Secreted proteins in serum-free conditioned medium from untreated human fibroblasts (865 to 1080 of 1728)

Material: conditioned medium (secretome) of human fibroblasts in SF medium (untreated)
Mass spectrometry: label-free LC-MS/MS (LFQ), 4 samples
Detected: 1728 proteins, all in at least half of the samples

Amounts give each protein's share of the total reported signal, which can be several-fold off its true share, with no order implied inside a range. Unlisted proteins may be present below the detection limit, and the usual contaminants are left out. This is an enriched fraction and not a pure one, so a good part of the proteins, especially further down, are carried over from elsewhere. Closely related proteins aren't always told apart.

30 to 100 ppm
{"gene": "AAMP", "protein_id": "Q13685", "usual_location": "cell membrane and cytoplasm"}
{"gene": "ACP1", "protein_id": "P24666", "usual_location": "cytoplasm"}
{"gene": "ACP7", "protein_id": "Q6ZNF0", "usual_location": "secreted"}
{"gene": "AIFM1", "protein_id": "O95831", "usual_location": "mitochondrion and cytoplasm"}
{"gene": "AKR7A2", "protein_id": "O43488", "usual_location": "mitochondrion and Golgi"}
{"gene": "ALDH16A1", "protein_id": "Q8IZ83", "usual_location": ""}
{"gene": "ALDH7A1", "protein_id": "P49419", "usual_location": "cytoplasm and cytosol"}
{"gene": "AP1M1", "protein_id": "Q9BXS5", "usual_location": "Golgi and cytoplasmic vesicle"}
{"gene": "API5", "protein_id": "Q9BZZ5", "usual_location": "nucleus and cytoplasm"}
{"gene": "ARMT1", "protein_id": "Q9H993", "usual_location": ""}
{"gene": "ARPP19", "protein_id": "P56211", "usual_location": "cytoplasm"}
{"gene": "B4GALT4", "protein_id": "O60513", "usual_location": "Golgi and secreted"}
{"gene": "BAG3", "protein_id": "O95817", "usual_location": "nucleus and cytoplasm"}
{"gene": "BPNT1", "protein_id": "O95861", "usual_location": ""}
{"gene": "CALD1", "protein_id": "Q05682", "usual_location": "cytoplasm and cytoskeleton"}
{"gene": "CAPN1", "protein_id": "P07384", "usual_location": "cytoplasm and cell membrane"}
{"gene": "CBR3", "protein_id": "O75828", "usual_location": "cytoplasm"}
{"gene": "CCL2", "protein_id": "P13500", "usual_location": "secreted"}
{"gene": "CDK1", "protein_id": "P06493", "usual_location": "nucleus and cytoplasm"}
{"gene": "CHST14", "protein_id": "Q8NCH0", "usual_location": "Golgi"}
{"gene": "CMBL", "protein_id": "Q96DG6", "usual_location": "cytoplasm and cytosol"}
{"gene": "CNTN3", "protein_id": "Q9P232", "usual_location": "cell membrane"}
{"gene": "COLGALT1", "protein_id": "Q8NBJ5", "usual_location": "endoplasmic reticulum"}
{"gene": "COPB1", "protein_id": "P53618", "usual_location": "cytoplasm and Golgi"}
{"gene": "COPS4", "protein_id": "Q9BT78", "usual_location": "cytoplasm and nucleus"}
{"gene": "CPD", "protein_id": "O75976", "usual_location": "cell membrane"}
{"gene": "CRK", "protein_id": "P46108", "usual_location": "cytoplasm and cell membrane"}
{"gene": "CRKL", "protein_id": "P46109", "usual_location": ""}
{"gene": "CRYZ", "protein_id": "Q08257", "usual_location": "cytoplasm"}
{"gene": "CSDE1", "protein_id": "O75534", "usual_location": "cytoplasm and stress granule"}
{"gene": "CTPS1", "protein_id": "P17812", "usual_location": "cytoplasm and cytosol"}
{"gene": "CTTN", "protein_id": "Q14247", "usual_location": "cytoplasm and cytoskeleton"}
{"gene": "CUL1", "protein_id": "Q13616", "usual_location": ""}
{"gene": "CUL3", "protein_id": "Q13618", "usual_location": "nucleus and Golgi"}
{"gene": "DBN1", "protein_id": "Q16643", "usual_location": "cytoplasm and cell projection"}
{"gene": "DCPS", "protein_id": "Q96C86", "usual_location": "cytoplasm and nucleus"}
{"gene": "DCTD", "protein_id": "P32321", "usual_location": ""}
{"gene": "DDB2", "protein_id": "Q92466", "usual_location": "nucleus and chromosome"}
{"gene": "DDX21", "protein_id": "Q9NR30", "usual_location": "nucleus and nucleolus"}
{"gene": "DDX6", "protein_id": "P26196", "usual_location": "cytoplasm and p-body"}
{"gene": "DERA", "protein_id": "Q9Y315", "usual_location": "cytoplasm and cytoplasmic granule"}
{"gene": "DIS3", "protein_id": "Q9Y2L1", "usual_location": "cytoplasm and nucleus"}
{"gene": "DPP9", "protein_id": "Q86TI2", "usual_location": "cytoplasm and cytosol"}
{"gene": "DYNLL1", "protein_id": "P63167", "usual_location": "cytoplasm and cytoskeleton"}
{"gene": "ECPAS", "protein_id": "Q5VYK3", "usual_location": "endoplasmic reticulum and endosome"}
{"gene": "EDA2R", "protein_id": "Q9HAV5", "usual_location": "membrane"}
{"gene": "EDF1", "protein_id": "O60869", "usual_location": "cytoplasm and nucleus"}
{"gene": "EFEMP2", "protein_id": "O95967", "usual_location": "secreted and extracellular space"}
{"gene": "EFNB2", "protein_id": "P52799", "usual_location": "cell membrane and cell junction"}
{"gene": "EIF3A", "protein_id": "Q14152", "usual_location": "cytoplasm"}
{"gene": "EIF3C/EIF3CL", "protein_id": "Q99613", "usual_location": "cytoplasm"}
{"gene": "EIF3E", "protein_id": "P60228", "usual_location": "cytoplasm and nucleus"}
{"gene": "EIF3F", "protein_id": "O00303", "usual_location": "cytoplasm"}
{"gene": "EIF3L", "protein_id": "Q9Y262", "usual_location": "cytoplasm"}
{"gene": "EIF4H", "protein_id": "Q15056", "usual_location": "cytoplasm and perinuclear region"}
{"gene": "EPB41L2", "protein_id": "O43491", "usual_location": "cytoplasm and cytoskeleton"}
{"gene": "EPB41L3", "protein_id": "Q9Y2J2", "usual_location": "cytoplasm and cytoskeleton"}
{"gene": "FAM20C", "protein_id": "Q8IXL6", "usual_location": "Golgi and secreted"}
{"gene": "FARSB", "protein_id": "Q9NSD9", "usual_location": "cytoplasm"}
{"gene": "FHL2", "protein_id": "Q14192", "usual_location": "cytoplasm and nucleus"}
{"gene": "GALNT10", "protein_id": "Q86SR1", "usual_location": "Golgi"}
{"gene": "GBA1", "protein_id": "P04062", "usual_location": "lysosome"}
{"gene": "GBP1", "protein_id": "P32455", "usual_location": "cytoplasmic vesicle membrane and Golgi"}
{"gene": "GCN1", "protein_id": "Q92616", "usual_location": "cytoplasm"}
{"gene": "GGCT", "protein_id": "O75223", "usual_location": ""}
{"gene": "GM2A", "protein_id": "P17900", "usual_location": "lysosome"}
{"gene": "GNG12", "protein_id": "Q9UBI6", "usual_location": "cell membrane"}
{"gene": "GNS", "protein_id": "P15586", "usual_location": "lysosome"}
{"gene": "GOLIM4", "protein_id": "O00461", "usual_location": "Golgi and endosome membrane"}
{"gene": "GPC4", "protein_id": "O75487", "usual_location": "cell membrane and secreted"}
{"gene": "GRPEL1", "protein_id": "Q9HAV7", "usual_location": "mitochondrion"}
{"gene": "HGFAC", "protein_id": "Q04756", "usual_location": "secreted"}
{"gene": "HK1", "protein_id": "P19367", "usual_location": "mitochondrion and cytoplasm"}
{"gene": "HNRNPR", "protein_id": "O43390", "usual_location": "nucleus and microsome"}
{"gene": "HPCAL1", "protein_id": "P37235", "usual_location": "membrane"}
{"gene": "HSPA4L", "protein_id": "O95757", "usual_location": "cytoplasm and nucleus"}
{"gene": "HTRA1", "protein_id": "Q92743", "usual_location": "cell membrane and secreted"}
{"gene": "IGFBP2", "protein_id": "P18065", "usual_location": "secreted"}
{"gene": "ITPA", "protein_id": "Q9BY32", "usual_location": "cytoplasm"}
{"gene": "KHDRBS1", "protein_id": "Q07666", "usual_location": "nucleus and cytoplasm"}
{"gene": "KPNA2", "protein_id": "P52292", "usual_location": "cytoplasm and nucleus"}
{"gene": "L3HYPDH", "protein_id": "Q96EM0", "usual_location": ""}
{"gene": "LANCL2", "protein_id": "Q9NS86", "usual_location": "nucleus and cytoplasm"}
{"gene": "LMAN1", "protein_id": "P49257", "usual_location": "endoplasmic reticulum and Golgi"}
{"gene": "LMNB1", "protein_id": "P20700", "usual_location": "nucleus"}
{"gene": "LYPLA1", "protein_id": "O75608", "usual_location": "cytoplasm and cell membrane"}
{"gene": "MANBA", "protein_id": "O00462", "usual_location": "lysosome"}
{"gene": "MAP1B", "protein_id": "P46821", "usual_location": "cytoplasm and cytoskeleton"}
{"gene": "MAP2K1", "protein_id": "Q02750", "usual_location": "cytoplasm and cytoskeleton"}
{"gene": "MEMO1", "protein_id": "Q9Y316", "usual_location": ""}
{"gene": "MFGE8", "protein_id": "Q08431", "usual_location": "membrane and secreted"}
{"gene": "MIX23", "protein_id": "Q4VC31", "usual_location": ""}
{"gene": "MME", "protein_id": "P08473", "usual_location": "cell membrane"}
{"gene": "MOB1B/MOB1A", "protein_id": "Q7L9L4", "usual_location": "cytoplasm and nucleus"}
{"gene": "MRI1", "protein_id": "Q9BV20", "usual_location": "nucleus and cytoplasm"}
{"gene": "MT1E", "protein_id": "P04732", "usual_location": ""}
{"gene": "NAA15", "protein_id": "Q9BXJ9", "usual_location": "cytoplasm and nucleus"}
{"gene": "NAA50", "protein_id": "Q9GZZ1", "usual_location": "cytoplasm and nucleus"}
{"gene": "NAGK", "protein_id": "Q9UJ70", "usual_location": ""}
{"gene": "NAP1L1", "protein_id": "P55209", "usual_location": "nucleus and melanosome"}
{"gene": "NAPA", "protein_id": "P54920", "usual_location": "cell membrane"}
{"gene": "NAXE", "protein_id": "Q8NCW5", "usual_location": "mitochondrion and secreted"}
{"gene": "NECTIN1", "protein_id": "Q15223", "usual_location": "cell membrane and cell junction"}
{"gene": "NEGR1", "protein_id": "Q7Z3B1", "usual_location": "cell membrane"}
{"gene": "NENF", "protein_id": "Q9UMX5", "usual_location": "secreted and extracellular space"}
{"gene": "NIF3L1", "protein_id": "Q9GZT8", "usual_location": "cytoplasm and nucleus"}
{"gene": "NIT2", "protein_id": "Q9NQR4", "usual_location": "cytoplasm"}
{"gene": "NLN", "protein_id": "Q9BYT8", "usual_location": "mitochondrion and cytoplasm"}
{"gene": "NMD3", "protein_id": "Q96D46", "usual_location": "cytoplasm and nucleus"}
{"gene": "NONO", "protein_id": "Q15233", "usual_location": "nucleus and nucleolus"}
{"gene": "NRG1", "protein_id": "Q02297", "usual_location": "cell membrane and secreted"}
{"gene": "NUDCD1", "protein_id": "Q96RS6", "usual_location": "cytoplasm and nucleus"}
{"gene": "NUDT21", "protein_id": "O43809", "usual_location": "nucleus and cytoplasm"}
{"gene": "NUMA1", "protein_id": "Q14980", "usual_location": "nucleus and nucleoplasm"}
{"gene": "P3H1", "protein_id": "Q32P28", "usual_location": "endoplasmic reticulum and secreted"}
{"gene": "PAFAH1B2", "protein_id": "P68402", "usual_location": "cytoplasm"}
{"gene": "PAK2", "protein_id": "Q13177", "usual_location": "cytoplasm and nucleus"}
{"gene": "PBDC1", "protein_id": "Q9BVG4", "usual_location": ""}
{"gene": "PCOLCE2", "protein_id": "Q9UKZ9", "usual_location": "secreted"}
{"gene": "PDAP1", "protein_id": "Q13442", "usual_location": ""}
{"gene": "PDIA4", "protein_id": "P13667", "usual_location": "endoplasmic reticulum and melanosome"}
{"gene": "PDLIM5", "protein_id": "Q96HC4", "usual_location": "postsynaptic density and presynapse"}
{"gene": "PDXK", "protein_id": "O00764", "usual_location": "cytoplasm and cytosol"}
{"gene": "PGP", "protein_id": "A6NDG6", "usual_location": ""}
{"gene": "PIN1", "protein_id": "Q13526", "usual_location": "nucleus and cytoplasm"}
{"gene": "PIN4", "protein_id": "Q9Y237", "usual_location": "nucleus and nucleolus"}
{"gene": "PLAA", "protein_id": "Q9Y263", "usual_location": "nucleus and cytoplasm"}
{"gene": "PLPBP", "protein_id": "O94903", "usual_location": ""}
{"gene": "PLXNA2", "protein_id": "O75051", "usual_location": "cell membrane"}
{"gene": "PMM2", "protein_id": "O15305", "usual_location": "cytoplasm"}
{"gene": "PNPO", "protein_id": "Q9NVS9", "usual_location": ""}
{"gene": "PPIH", "protein_id": "O43447", "usual_location": "nucleus and cytoplasm"}
{"gene": "PPIL3", "protein_id": "Q9H2H8", "usual_location": ""}
{"gene": "PPM1A", "protein_id": "P35813", "usual_location": "nucleus and cytoplasm"}
{"gene": "PPM1G", "protein_id": "O15355", "usual_location": "cytoplasm and membrane"}
{"gene": "PPP1R14B", "protein_id": "Q96C90", "usual_location": "cytoplasm"}
{"gene": "PPP1R2/PPP1R2B", "protein_id": "P41236", "usual_location": ""}
{"gene": "PPP2R2A", "protein_id": "P63151", "usual_location": ""}
{"gene": "PPP5C", "protein_id": "P53041", "usual_location": "nucleus and cytoplasm"}
{"gene": "PRDX4", "protein_id": "Q13162", "usual_location": "cytoplasm and endoplasmic reticulum"}
{"gene": "PSMB4", "protein_id": "P28070", "usual_location": "cytoplasm and nucleus"}
{"gene": "PSMB8", "protein_id": "P28062", "usual_location": "cytoplasm and nucleus"}
{"gene": "PSMC1", "protein_id": "P62191", "usual_location": "cytoplasm and nucleus"}
{"gene": "PSMC3", "protein_id": "P17980", "usual_location": "cytoplasm and nucleus"}
{"gene": "PSMC5", "protein_id": "P62195", "usual_location": "cytoplasm and nucleus"}
{"gene": "PSMD10", "protein_id": "O75832", "usual_location": "cytoplasm and nucleus"}
{"gene": "PSMD4", "protein_id": "P55036", "usual_location": ""}
{"gene": "PSMD6", "protein_id": "Q15008", "usual_location": ""}
{"gene": "PSMD7", "protein_id": "P51665", "usual_location": ""}
{"gene": "PTPN11", "protein_id": "Q06124", "usual_location": "cytoplasm and nucleus"}
{"gene": "PTPRD", "protein_id": "P23468", "usual_location": "membrane"}
{"gene": "PTPRS", "protein_id": "Q13332", "usual_location": "cell membrane and cell projection"}
{"gene": "PUF60", "protein_id": "Q9UHX1", "usual_location": "nucleus"}
{"gene": "RAB11B/RAB11A", "protein_id": "Q15907", "usual_location": "recycling endosome membrane and cytoplasmic vesicle"}
{"gene": "RAB5C/RAB5B", "protein_id": "P51148", "usual_location": "cell membrane and early endosome membrane"}
{"gene": "RAC2", "protein_id": "P15153", "usual_location": "cytoplasm"}
{"gene": "RANGAP1", "protein_id": "P46060", "usual_location": "cytoplasm and nucleus"}
{"gene": "RAP1GDS1", "protein_id": "P52306", "usual_location": "cytoplasm and cytosol"}
{"gene": "RBM3", "protein_id": "P98179", "usual_location": "nucleus and cytoplasm"}
{"gene": "RHOC", "protein_id": "P08134", "usual_location": "cell membrane and cleavage furrow"}
{"gene": "RPA1", "protein_id": "P27694", "usual_location": "nucleus and pml body"}
{"gene": "RPIA", "protein_id": "P49247", "usual_location": ""}
{"gene": "RPL13", "protein_id": "P26373", "usual_location": "cytoplasm"}
{"gene": "RPL13A/RPL13AP3", "protein_id": "P40429", "usual_location": "cytoplasm"}
{"gene": "RPL17", "protein_id": "P18621", "usual_location": "cytoplasm"}
{"gene": "RPL18", "protein_id": "Q07020", "usual_location": "cytoplasm and cytosol"}
{"gene": "RPL23", "protein_id": "P62829", "usual_location": "cytoplasm"}
{"gene": "RPL6", "protein_id": "Q02878", "usual_location": "cytoplasm and cytosol"}
{"gene": "RPS13", "protein_id": "P62277", "usual_location": "cytoplasm and nucleus"}
{"gene": "RPS14", "protein_id": "P62263", "usual_location": "cytoplasm and nucleus"}
{"gene": "RPS17", "protein_id": "P08708", "usual_location": "cytoplasm and nucleus"}
{"gene": "RPS18", "protein_id": "P62269", "usual_location": "cytoplasm"}
{"gene": "RPS24", "protein_id": "P62847", "usual_location": "cytoplasm and nucleus"}
{"gene": "RPS6", "protein_id": "P62753", "usual_location": "cytoplasm and nucleus"}
{"gene": "RSU1", "protein_id": "Q15404", "usual_location": ""}
{"gene": "S100A13", "protein_id": "Q99584", "usual_location": "cytoplasm and secreted"}
{"gene": "SEC13", "protein_id": "P55735", "usual_location": "cytoplasmic vesicle and copii-coated vesicle membrane"}
{"gene": "SEMA3C", "protein_id": "Q99985", "usual_location": "secreted"}
{"gene": "SEPTIN11", "protein_id": "Q9NVA2", "usual_location": "cytoplasm and cytoskeleton"}
{"gene": "SEPTIN2", "protein_id": "Q15019", "usual_location": "cytoplasm and cytoskeleton"}
{"gene": "SERPINI1", "protein_id": "Q99574", "usual_location": "secreted and cytoplasmic vesicle"}
{"gene": "SGTA", "protein_id": "O43765", "usual_location": "cytoplasm and nucleus"}
{"gene": "SH3BGRL", "protein_id": "O75368", "usual_location": "cytoplasm and cytosol"}
{"gene": "SHPK", "protein_id": "Q9UHJ6", "usual_location": "cytoplasm"}
{"gene": "SIRPA/SIRPB1", "protein_id": "P78324", "usual_location": "membrane"}
{"gene": "SLC2A1", "protein_id": "P11166", "usual_location": "cell membrane and melanosome"}
{"gene": "SLC7A5", "protein_id": "Q01650", "usual_location": "apical cell membrane and cell membrane"}
{"gene": "SNRPD1", "protein_id": "P62314", "usual_location": "cytoplasm and cytosol"}
{"gene": "SNRPD3", "protein_id": "P62318", "usual_location": "cytoplasm and cytosol"}
{"gene": "SRP9", "protein_id": "P49458", "usual_location": "cytoplasm"}
{"gene": "SUMF1", "protein_id": "Q8NBK3", "usual_location": "endoplasmic reticulum"}
{"gene": "THBS4", "protein_id": "P35443", "usual_location": "endoplasmic reticulum and sarcoplasmic reticulum"}
{"gene": "TIGAR", "protein_id": "Q9NQ88", "usual_location": "cytoplasm and nucleus"}
{"gene": "TKFC", "protein_id": "Q3LXA3", "usual_location": ""}
{"gene": "TMPO", "protein_id": "P42167", "usual_location": "nucleus and cytoplasm"}
{"gene": "TOR1B", "protein_id": "O14657", "usual_location": "endoplasmic reticulum and nucleus"}
{"gene": "TP53I3", "protein_id": "Q53FA7", "usual_location": ""}
{"gene": "TPD52L2", "protein_id": "O43399", "usual_location": ""}
{"gene": "TPM2", "protein_id": "P07951", "usual_location": "cytoplasm and cytoskeleton"}
{"gene": "TSNAX", "protein_id": "Q99598", "usual_location": "cytoplasm and perinuclear region"}
{"gene": "TUBB6", "protein_id": "Q9BUF5", "usual_location": "cytoplasm and cytoskeleton"}
{"gene": "TWSG1", "protein_id": "Q9GZX9", "usual_location": "secreted"}
{"gene": "UBA6", "protein_id": "A0AVT1", "usual_location": ""}
{"gene": "UBE2M", "protein_id": "P61081", "usual_location": ""}
{"gene": "UBE2T", "protein_id": "Q9NPD8", "usual_location": "nucleus"}
{"gene": "UBE2V2", "protein_id": "Q15819", "usual_location": ""}
{"gene": "UBLCP1", "protein_id": "Q8WVY7", "usual_location": "nucleus"}
{"gene": "UFC1", "protein_id": "Q9Y3C8", "usual_location": ""}
{"gene": "VASP", "protein_id": "P50552", "usual_location": "cytoplasm and cytoskeleton"}
{"gene": "VGF", "protein_id": "O15240", "usual_location": "secreted and cytoplasmic vesicle"}
{"gene": "VPS29", "protein_id": "Q9UBQ0", "usual_location": "cytoplasm and membrane"}
{"gene": "WDR77", "protein_id": "Q9BQA1", "usual_location": "nucleus and cytoplasm"}
{"gene": "XPO7", "protein_id": "Q9UIA9", "usual_location": "cytoplasm and nucleus"}
{"gene": "XYLT2", "protein_id": "Q9H1B5", "usual_location": "Golgi and secreted"}
{"gene": "YKT6", "protein_id": "O15498", "usual_location": "cytoplasm and cytosol"}
{"gene": "ZPR1", "protein_id": "O75312", "usual_location": "nucleus and nucleolus"}